Title: Neurospora crassa acu-8 (Acetyl-CoA hydrolase)

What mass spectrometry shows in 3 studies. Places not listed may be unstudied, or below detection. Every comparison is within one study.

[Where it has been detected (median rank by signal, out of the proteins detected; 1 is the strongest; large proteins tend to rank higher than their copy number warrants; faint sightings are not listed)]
* conidia | #490 of 3600 (1 study)
* mycelium | #550 of 3600 (1 study)
* cultured cells | #540 of 3200 (2 studies, 350 to 730)